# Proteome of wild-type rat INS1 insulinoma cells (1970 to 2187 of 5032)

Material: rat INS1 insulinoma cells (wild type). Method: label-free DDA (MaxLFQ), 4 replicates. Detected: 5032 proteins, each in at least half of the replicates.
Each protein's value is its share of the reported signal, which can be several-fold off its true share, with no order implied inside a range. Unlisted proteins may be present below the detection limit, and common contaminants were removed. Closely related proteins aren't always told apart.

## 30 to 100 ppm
• A0A0G2JWG0
• A0A0G2K226
• A1m, Alpha-1-macroglobulin
• Abat, 4-aminobutyrate aminotransferase, mitochondrial
• Abi1, Abl interactor 1
• Abracl
• Acp1, Low molecular weight phosphotyrosine protein phosphatase
• Acsl4, Long-chain-fatty-acid--CoA ligase 4
• Acsl6, Long-chain-fatty-acid--CoA ligase 6
• Actr10, Actin-related protein 10
• Agl, Glycogen debranching enzyme
• Alad, Delta-aminolevulinic acid dehydratase
• Apeh, Acylamino-acid-releasing enzyme
• Appl2, DCC-interacting protein 13-beta
• Arhgap35, Rho GTPase-activating protein 35
• Asap1, Arf-GAP with SH3 domain, ANK repeat and PH domain-containing protein 1
• Baiap2, BAR/IMD domain-containing adapter protein 2
• Basp1, Brain acid soluble protein 1
• Bckdha, 2-oxoisovalerate dehydrogenase subunit alpha, mitochondrial
• Bsg, Basigin
• Btbd8, BTB/POZ domain-containing protein 8
• Cachd1, VWFA and cache domain-containing protein 1
• Cadm1, Cell adhesion molecule 1
• Card9, Caspase recruitment domain-containing protein 9
• Cbfb, Core-binding factor subunit beta
• Ccdc12, Coiled-coil domain containing 12
• Ccdc137, Coiled-coil domain containing 137
• Cdkn2aip, CDKN2A-interacting protein
• Chaf1a, Chromatin assembly factor 1 subunit A
• Chchd6, MICOS complex subunit Mic25
• Chlsn, Cholesin
• Chmp2b, Charged multivesicular body protein 2B
• Cisd2, CDGSH iron sulfur domain 2
• Clpb, Mitochondrial disaggregase
• Ctr9, RNA polymerase-associated protein CTR9 homolog
• Ctsl, Procathepsin L
• Cxadr, Coxsackievirus and adenovirus receptor homolog
• Dap3, Small ribosomal subunit protein mS29
• Dbi, Acyl-CoA-binding protein
• Dcaf7
• Dcps, m7GpppX diphosphatase
• Ddhd2, DDHD domain containing 2
• Ddx56, Probable ATP-dependent RNA helicase DDX56
• Deptor, DEP domain containing MTOR-interacting protein
• Dhx36, ATP-dependent DNA/RNA helicase DHX36
• Dnajb1, DnaJ (Hsp40) homolog, subfamily B, member 1 (Predicted), isoform CRA_b
• Dpp9, dipeptidyl-peptidase IV
• Dpysl3, Dihydropyrimidinase-related protein 3
• Eci2, Enoyl-CoA delta isomerase 2
• Eif2b1, Translation initiation factor eIF2B subunit alpha
• Emc2, ER membrane protein complex subunit 2
• Emc7, Endoplasmic reticulum membrane protein complex subunit 7
• Enpp3, Ectonucleotide pyrophosphatase/phosphodiesterase family member 3
• Epdr1, Mammalian ependymin-related protein 1
• Erc1, ELKS/RAB6-interacting/CAST family member 1
• Ermp1, Endoplasmic reticulum metallopeptidase 1
• Esf1, ESF1 homolog
• Esyt2, Extended synaptotagmin-2
• Exoc5, Exocyst complex component 5
• F7FA68
• Fads2, Acyl-CoA 6-desaturase
• Fam114a2, Family with sequence similarity 114, member A2
• Fam135a, Family with sequence similarity 135, member A
• Fyco1, FYVE and coiled-coil domain-containing protein 1
• Gatad2a, GATA zinc finger domain containing 2A
• Gatad2b, GATA zinc finger domain containing 2B
• Gcdh, Glutaryl-CoA dehydrogenase, mitochondrial
• Gch1, GTP cyclohydrolase 1
• Glyr1, Cytokine-like nuclear factor N-PAC
• Gpd1l, Glycerol-3-phosphate dehydrogenase
• Gphn, Gephyrin
• Grb7, Growth factor receptor-bound protein 7
• Grk2, Beta-adrenergic receptor kinase 1
• Haus4, HAUS augmin-like complex, subunit 4
• Hccs, Holocytochrome c-type synthase
• Hdac2, Histone deacetylase
• Hmbs, Porphobilinogen deaminase
• Hsdl2, Hydroxysteroid dehydrogenase-like protein 2
• Ilvbl, 2-hydroxyacyl-CoA lyase 2
• Ing4, Inhibitor of growth protein
• Itga3, Integrin alpha-3
• Kdm5c, [histone H3]-trimethyl-L-lysine(4) demethylase
• Kif3a, Kinesin-like protein
• Klc4, Kinesin light chain 4
• Kpna6, Importin subunit alpha
• Lactb2, Endoribonuclease LACTB2
• Lamtor3, Ragulator complex protein LAMTOR3
• Larp4b, La ribonucleoprotein 4B
• Lcp1, Lymphocyte cytosolic protein 1
• LOC501282
• Lrrfip2, Leucine-rich repeat flightless-interacting protein 2
• Lsm14b, LSM family member 14B
• Lsm4
• Lss, Lanosterol synthase
• Macrod1, ADP-ribose glycohydrolase MACROD1
• Manf, Mesencephalic astrocyte-derived neurotrophic factor
• Map2k2, Dual specificity mitogen-activated protein kinase kinase 2
• Map2k3, mitogen-activated protein kinase kinase
• Map4k4, non-specific serine/threonine protein kinase
• Marcks, Myristoylated alanine-rich C-kinase substrate
• Mcts1, Malignant T-cell-amplified sequence 1
• Mecr, Enoyl-[acyl-carrier-protein] reductase, mitochondrial
• Morc2, MORC family CW-type zinc finger 2
• Mrfap1
• Mrpl28, Large ribosomal subunit protein bL28m
• Mrpl46, Large ribosomal subunit protein mL46
• Mrpl58, Mitochondrial ribosomal protein L58
• Mrps30, Mitochondrial ribosomal protein S30
• Mrps33, Small ribosomal subunit protein mS33
• Mrps34, SplA/ryanodine receptor domain and SOCS box containing 3
• Mrto4
• Ncapg, Non-SMC condensin I complex, subunit G
• Ncbp1, Nuclear cap-binding protein subunit 1
• Ncor1, Nuclear receptor co-repressor 1
• Ndufb9, NADH dehydrogenase [ubiquinone] 1 beta subcomplex subunit 9
• Nedd8, Ubiquitin-like protein NEDD8
• Nisch, Nischarin
• Nop14, NOP14 nucleolar protein
• Nop53, Ribosome biogenesis protein NOP53
• Nt5dc3, 5'-nucleotidase domain containing 3
• Nub1, Negative regulator of ubiquitin-like proteins 1
• Nup43, LOC683983 protein
• Odad4, Outer dynein arm-docking complex subunit 4
• Os9, Protein OS-9
• Ostf1, Osteoclast-stimulating factor 1
• Oxsr1, Serine/threonine-protein kinase OSR1
• Pacsin1, Protein kinase C and casein kinase substrate in neurons protein 1
• Pbrm1, Polybromo 1
• Pclo, Protein piccolo
• Pdlim5, PDZ and LIM domain protein 5
• Pdp2, [Pyruvate dehydrogenase [acetyl-transferring]]-phosphatase 2, mitochondrial
• Pfdn2, Prefoldin subunit 2
• Pgm2, Phosphoglucomutase 2
• Pgm3, Phosphoacetylglucosamine mutase
• Phactr4, Phosphatase and actin regulator
• Pnkp, Bifunctional polynucleotide phosphatase/kinase
• Poldip2, Polymerase delta-interacting protein 2
• Ppan, Peter pan homolog
• Ppfia1, PTPRF interacting protein alpha 1
• Ppig, Peptidyl-prolyl cis-trans isomerase G
• Ppih, Peptidyl-prolyl cis-trans isomerase
• Ppp1cc, Serine/threonine-protein phosphatase PP1-gamma catalytic subunit
• Ppp1r7, Protein phosphatase 1 regulatory subunit 7
• Ppp1r9b, Neurabin-2
• Ppp4r2, Protein phosphatase 4, regulatory subunit 2
• Prim1, DNA primase
• Prkca, Protein kinase C alpha type
• Prrc2b, Proline-rich coiled-coil 2B
• Psmb4, Proteasome subunit beta type
• Psmb5, Proteasome subunit beta type-5
• Psme3ip1, NEFA-interacting nuclear protein NIP30
• Psmg1, Proteasome assembly chaperone 1
• Psmg3, Proteasome assembly chaperone 3
• Ptprf, Protein-tyrosine-phosphatase
• Qsox2, Sulfhydryl oxidase
• Rab3d, GTP-binding protein Rab-3D
• Rab5b, small monomeric GTPase
• Rab8a, Ras-related protein Rab-8A
• Rab9a, Ras-related protein Rab-9A
• Ranbp9, RAN binding protein 9
• Rap1gds1, Rap1 GTPase-GDP dissociation stimulator 1
• Rhot1, Mitochondrial Rho GTPase
• Rnf114, E3 ubiquitin-protein ligase RNF114
• Rpap3, RNA polymerase II-associated protein 3
• Rps2-ps42, Small ribosomal subunit protein uS5
• Rps27l, Small ribosomal subunit protein eS27-like
• Rrp1b, Ribosomal RNA processing 1B
• Rrp7a, Ribosomal RNA-processing protein 7 homolog A
• Rwdd4, RWD domain-containing protein 4
• Safb2, Scaffold attachment factor B2
• Sar1a, small monomeric GTPase
• Sars2, Serine--tRNA ligase, mitochondrial
• Sec16a, Protein transport protein sec16
• Sec63, Translocation protein SEC63 homolog
• Sel1l, Protein sel-1 homolog 1
• Septin5, Septin-5
• Setd3, Actin-histidine N-methyltransferase
• Slc4a8, Electroneutral sodium bicarbonate exchanger 1
• Slirp, SRA stem-loop-interacting RNA-binding protein, mitochondrial
• Smad5, Mothers against decapentaplegic homolog 5
• Smarcc1, SWI/SNF related, matrix associated, actin dependent regulator of chromatin, subfamily c, member 1
• Sorcs2, Sortilin-related VPS10 domain containing receptor 2
• Spcs3, Signal peptidase complex subunit 3
• Spint2, Kunitz-type protease inhibitor 2
• Srek1, Splicing regulatory glutamine/lysine-rich protein 1
• Srsf9, Serine/arginine-rich splicing factor 9
• Ssbp1, Single-stranded DNA-binding protein, mitochondrial
• Stub1, E3 ubiquitin-protein ligase CHIP
• Svil, Supervillin
• Taok1, Serine/threonine-protein kinase TAO1
• Thoc1, THO complex subunit 1
• Thoc2, THO complex subunit 2
• Thy1, Thy-1 membrane glycoprotein
• Tm9sf3, Transmembrane 9 superfamily member
• Tmod3
• Tmx1, Thioredoxin-related transmembrane protein 1
• Tmx2, Thioredoxin-related transmembrane protein 2
• Tp53i11, Tumor protein p53-inducible protein 11
• Tpd52, Tumor protein D52
• Tpp1, Tripeptidyl-peptidase 1
• Trim3, Tripartite motif-containing protein 3
• Trnt1, CCA tRNA nucleotidyltransferase 1, mitochondrial
• Tyms, Thymidylate synthase
• Uaca, Uveal autoantigen with coiled-coil domains and ankyrin repeats
• Ubl4a, Ubiquitin-like protein 4A
• Ubr5, E3 ubiquitin-protein ligase UBR5
• Ubxn7, UBX domain-containing protein 7
• Uckl1, Uridine-cytidine kinase
• Usp10, Ubiquitin carboxyl-terminal hydrolase 10
• Vac14, Protein VAC14 homolog
• Vps13a, Vacuolar protein sorting 13 homolog A
• Wdhd1, WD repeat and HMG-box DNA-binding protein 1
• Wdr43, WD repeat-containing protein 43
• Ybx3, Y-box-binding protein 3
• Zbtb8os, Protein archease
• Zgpat, Zinc finger CCCH-type with G patch domain-containing protein
• Zkscan1, Zinc finger protein with KRAB and SCAN domains 1
• Zng1, Zinc-regulated GTPase metalloprotein activator 1